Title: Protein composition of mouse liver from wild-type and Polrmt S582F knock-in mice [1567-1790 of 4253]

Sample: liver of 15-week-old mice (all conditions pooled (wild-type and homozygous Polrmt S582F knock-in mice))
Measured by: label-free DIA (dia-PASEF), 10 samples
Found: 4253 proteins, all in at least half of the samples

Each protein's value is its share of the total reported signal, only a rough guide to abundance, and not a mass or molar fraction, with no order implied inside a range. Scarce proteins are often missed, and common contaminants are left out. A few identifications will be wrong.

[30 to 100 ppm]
Gene name	Protein
Aarsd1	Alanyl-tRNA editing protein Aarsd1
Abracl	Costars family protein ABRACL
Acacb	Acetyl-CoA carboxylase 2
Acsl4	Long-chain-fatty-acid--CoA ligase 4
Acsm3	Acyl-coenzyme A synthetase ACSM3, mitochondrial
Adprs	ADP-ribosylhydrolase ARH3
Adsl	Adenylosuccinate lyase
Afdn	Afadin
Agfg2	Arf-GAP domain and FG repeat-containing protein 2
Ahcyl1	S-adenosylhomocysteine hydrolase-like protein 1
Aimp2	Aminoacyl tRNA synthase complex-interacting multifunctional protein 2
Akt1s1	Proline-rich AKT1 substrate 1
Anxa11	Annexin A11
Anxa3	Annexin A3
Ap2a1	AP-2 complex subunit alpha-1
Ap3m1	AP-3 complex subunit mu-1
Api5	Apoptosis inhibitor 5
Apmap	Adipocyte plasma membrane-associated protein
Apob	Apolipoprotein B-100
Aprt	Adenine phosphoribosyltransferase
Arf3/Arf1	ADP-ribosylation factor 3
Arhgdib	Rho GDP-dissociation inhibitor 2
Arl6ip1	ADP-ribosylation factor-like protein 6-interacting protein 1
Asah1	Acid ceramidase
Asrgl1	Isoaspartyl peptidase/L-asparaginase
Atp6v1a	V-type proton ATPase catalytic subunit A
Atp6v1e1	V-type proton ATPase subunit E 1
Bcap31	B-cell receptor-associated protein 31
Bola1	BolA-like protein 1
Bzw1	eIF5-mimic protein 2
C6	Complement component C6
C8b	Complement component C8 beta chain
Ccdc47	PAT complex subunit CCDC47
Cdh2	Cadherin-2
Cdv3	Protein CDV3
Cfi	Complement factor I
Chmp1a	Charged multivesicular body protein 1a
Ciao1	Probable cytosolic iron-sulfur protein assembly protein CIAO1
Cmpk2	UMP-CMP kinase 2, mitochondrial
Colgalt1	Procollagen galactosyltransferase 1
Commd3	COMM domain-containing protein 3
Coro7	Coronin-7
Cotl1	Coactosin-like protein
Cpn2	Carboxypeptidase N subunit 2
Crk	Adapter molecule crk
Csnk2a1	Casein kinase II subunit alpha
Cyfip1	Cytoplasmic FMR1-interacting protein 1
Dap3	Small ribosomal subunit protein mS29
Ddx19a	ATP-dependent RNA helicase DDX19A
Ddx6	Probable ATP-dependent RNA helicase DDX6
Dhrs11	Dehydrogenase/reductase SDR family member 11
Dhrs3	Short-chain dehydrogenase/reductase 3
Dlg1	Disks large homolog 1
Dsp	Desmoplakin
Eif3g	Eukaryotic translation initiation factor 3 subunit G
Emc10	ER membrane protein complex subunit 10
Emc8	ER membrane protein complex subunit 8
Eny2	Transcription and mRNA export factor ENY2
Eps8l2	Epidermal growth factor receptor kinase substrate 8-like protein 2
Fabp7	Fatty acid-binding protein, brain
Fads1	Acyl-CoA (8-3)-desaturase
Fhl1	Four and a half LIM domains protein 1
Fis1	Mitochondrial fission 1 protein
Flna	Filamin-A
Fubp1	Far upstream element-binding protein 1
Fus	RNA-binding protein FUS
Fxr1	RNA-binding protein FXR1
G3bp1	Ras GTPase-activating protein-binding protein 1
G3bp2	Ras GTPase-activating protein-binding protein 2
Gadd45gip1	Large ribosomal subunit protein mL64
Gatad2a	Transcriptional repressor p66 alpha
Gatc	Glutamyl-tRNA(Gln) amidotransferase subunit C, mitochondrial
Gba1	Lysosomal acid glucosylceramidase
Gmps	GMP synthase [glutamine-hydrolyzing]
Gorasp2	Golgi reassembly-stacking protein 2
Grb2	Growth factor receptor-bound protein 2
Gripap1	GRIP1-associated protein 1
H2-D1	H-2 class I histocompatibility antigen, D-B alpha chain
Hcls1	Hematopoietic lineage cell-specific protein
Hdhd5	Haloacid dehalogenase-like hydrolase domain-containing 5
Hgs	Hepatocyte growth factor-regulated tyrosine kinase substrate
Hnrnpul2	Heterogeneous nuclear ribonucleoprotein U-like protein 2
Hpgd	15-hydroxyprostaglandin dehydrogenase [NAD(+)]
Hspa1l	Heat shock 70 kDa protein 1-like
Iars2	Isoleucine--tRNA ligase, mitochondrial
Iba57	Iron-sulfur cluster assembly factor IBA57, mitochondrial
Isca2	Iron-sulfur cluster assembly 2 homolog, mitochondrial
Itgb1	Integrin beta-1
Lactb	Serine beta-lactamase-like protein LACTB, mitochondrial
Larp4	La-related protein 4
Lgals3bp	Galectin-3-binding protein
Lpp	Lipoma-preferred partner homolog
Lsm12	Protein LSM12
Lsm2	U6 snRNA-associated Sm-like protein LSm2
Lyrm4	LYR motif-containing protein 4
Magt1	Dolichyl-diphosphooligosaccharide--protein glycosyltransferase subunit MAGT1
Maoa	Amine oxidase [flavin-containing] A
Mapre1	Microtubule-associated protein RP/EB family member 1
Matr3	Matrin-3
Mia3	Transport and Golgi organization protein 1 homolog
Mocs3	Adenylyltransferase and sulfurtransferase MOCS3
Mogs	Mannosyl-oligosaccharide glucosidase
Mpc1	Mitochondrial pyruvate carrier 1
Mrpl1	Large ribosomal subunit protein uL1m
Mrpl40	Large ribosomal subunit protein mL40
Mrps21	Small ribosomal subunit protein bS21m
Mrps26	Small ribosomal subunit protein mS26
Mrps27	Small ribosomal subunit protein mS27
Mrps28	Small ribosomal subunit protein bS1m
Mrps9	Small ribosomal subunit protein uS9m
Mta2	Metastasis-associated protein MTA2
Mtap	S-methyl-5'-thioadenosine phosphorylase
Mtmr10	Myotubularin-related protein 10
Mvk	Mevalonate kinase
Myh6	Myosin-6
Myo18a	Unconventional myosin-XVIIIa
Myo1c	Unconventional myosin-Ic
Naga	Alpha-N-acetylgalactosaminidase
Nags	N-acetylglutamate synthase, mitochondrial
Nans	N-acetylneuraminate-9-phosphate synthase
Nfs1	Cysteine desulfurase
Ngp	Neutrophilic granule protein
Nln	Neurolysin, mitochondrial
Nmi	N-myc-interactor
Nolc1	Nucleolar and coiled-body phosphoprotein 1
Nop58	Nucleolar protein 58
Npepl1	Probable aminopeptidase NPEPL1
Nploc4	Nuclear protein localization protein 4 homolog
Nsf	Vesicle-fusing ATPase
Nsun2	RNA cytosine C(5)-methyltransferase NSUN2
Numa1	Nuclear mitotic apparatus protein 1
Ociad1	OCIA domain-containing protein 1
Osbp	Oxysterol-binding protein 1
Ostf1	Osteoclast-stimulating factor 1
Oxsm	3-oxoacyl-[acyl-carrier-protein] synthase, mitochondrial
P01636	Ig kappa chain V-V region MOPC 149
P01864	Ig gamma-2A chain C region secreted form
P06330	Ig heavy chain V region AC38 205.12
Pak2	Serine/threonine-protein kinase PAK 2
Pcna	Proliferating cell nuclear antigen
Pcyt1a	Choline-phosphate cytidylyltransferase A
Pelo	Protein pelota homolog
Pex39	Peroxisomal biogenesis factor 39
Pfkfb1	6-phosphofructo-2-kinase/fructose-2,6-bisphosphatase 1
Pgm3	Phosphoacetylglucosamine mutase
Phf5a	PHD finger-like domain-containing protein 5A
Plaa	Phospholipase A-2-activating protein
Plbd2	Putative phospholipase B-like 2
Pmvk	Phosphomevalonate kinase
Poldip2	Polymerase delta-interacting protein 2
Ppp1cb	Serine/threonine-protein phosphatase PP1-beta catalytic subunit
Ppp1r7	Protein phosphatase 1 regulatory subunit 7
Ppp2ca	Serine/threonine-protein phosphatase 2A catalytic subunit alpha isoform
Ppp6c	Serine/threonine-protein phosphatase 6 catalytic subunit
Prpsap1	Phosphoribosyl pyrophosphate synthase-associated protein 1
Psmb7	Proteasome subunit beta type-7
Psmb8	Proteasome subunit beta type-8
Psmd5	26S proteasome non-ATPase regulatory subunit 5
Psmg3	Proteasome assembly chaperone 3
Ptbp3	Polypyrimidine tract-binding protein 3
Ptcd3	Small ribosomal subunit protein mS39
Ptges2	Prostaglandin E synthase 2
Pym1	Partner of Y14 and mago
Q8WUR0	Protein C19orf12 homolog
Rab21	Ras-related protein Rab-21
Rab2a	Ras-related protein Rab-2A
Rab8a	Ras-related protein Rab-8A
Rangap1	Ran GTPase-activating protein 1
Rbm39	RNA-binding protein 39
Rbp1	Retinol-binding protein 1
Rnase4	Ribonuclease 4
Rnf213	E3 ubiquitin-protein ligase RNF213
Rnps1	RNA-binding protein with serine-rich domain 1
Rprd1b	Regulation of nuclear pre-mRNA domain-containing protein 1B
Rtn4ip1	NAD(P)H oxidoreductase RTN4IP1, mitochondrial
Ruvbl1	RuvB-like 1
Safb	Scaffold attachment factor B1
Sart1	U4/U6.U5 tri-snRNP-associated protein 1
Scamp3	Secretory carrier-associated membrane protein 3
Sco1	Protein SCO1 homolog, mitochondrial
Sec16a	Protein transport protein Sec16A
Sec23b	Protein transport protein Sec23B
Sec62	Translocation protein SEC62
Septin10	Septin-10
Serpinh1	Serpin H1
Slc25a20	Mitochondrial carnitine/acylcarnitine carrier protein
Slc25a42	Mitochondrial coenzyme A transporter SLC25A42
Smu1	WD40 repeat-containing protein SMU1
Snx12	Sorting nexin-12
Srp54	Signal recognition particle subunit SRP54
Srpra	Signal recognition particle receptor subunit alpha
Srsf10	Serine/arginine-rich splicing factor 10
St3gal4	CMP-N-acetylneuraminate-beta-galactosamide-alpha-2,3-sialyltransferase 4
Stx7	Syntaxin-7
Syap1	Synapse-associated protein 1
Tango2	Transport and Golgi organization 2 homolog
Taok3	Serine/threonine-protein kinase TAO3
Tars2	Threonine--tRNA ligase, mitochondrial
Tbc1d2b	TBC1 domain family member 2B
Tbcel	Tubulin-specific chaperone cofactor E-like protein
Tdo2	Tryptophan 2,3-dioxygenase
Thbs1	Thrombospondin-1
Them4	Acyl-coenzyme A thioesterase THEM4
Timm50	Mitochondrial import inner membrane translocase subunit TIM50
Tiprl	TIP41-like protein
Tln2	Talin-2
Tmem126a	Transmembrane protein 126A
Tpm4	Tropomyosin alpha-4 chain
Tpr	Nucleoprotein TPR
Tprkb	EKC/KEOPS complex subunit Tprkb
Trmt112	Multifunctional methyltransferase subunit TRM112-like protein
U2af1	Splicing factor U2AF 35 kDa subunit
Uap1	UDP-N-acetylhexosamine pyrophosphorylase
Uap1l1	UDP-N-acetylhexosamine pyrophosphorylase-like protein 1
Ube2i	SUMO-conjugating enzyme UBC9
Ube2v2	Ubiquitin-conjugating enzyme E2 variant 2
Ubxn1	UBX domain-containing protein 1
Ufd1	Ubiquitin recognition factor in ER-associated degradation protein 1
Unc45a	Protein unc-45 homolog A
Usp47	Ubiquitin carboxyl-terminal hydrolase 47
Vnn1	Pantetheinase
Vps13c	Intermembrane lipid transfer protein VPS13C
Wars1	Tryptophan--tRNA ligase, cytoplasmic
Ybx1	Y-box-binding protein 1